NVIE_003690 (TRAM domain-containing protein), Nitrososphaera viennensis [A0A060HGU0]

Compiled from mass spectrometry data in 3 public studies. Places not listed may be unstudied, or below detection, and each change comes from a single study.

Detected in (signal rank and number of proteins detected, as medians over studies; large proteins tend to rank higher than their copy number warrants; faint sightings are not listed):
cultured cells [no. 16 of 1100 (2 studies, 8 to 24)]

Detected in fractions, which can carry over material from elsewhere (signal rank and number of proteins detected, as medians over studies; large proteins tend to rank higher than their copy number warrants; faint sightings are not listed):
cultured cells, acid-extracted chromatin proteins [no. 17 of 97 (1 study)]

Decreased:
0.1 mM vs 2 mM inorganic carbon, with catalase — Nitrososphaera viennensis strain EN76 cultures — 1.5x (n=9)
0 mM vs 0.25 mM inorganic carbon, with pyruvate — Nitrososphaera viennensis strain EN76 cultures — 1.8x (n=5)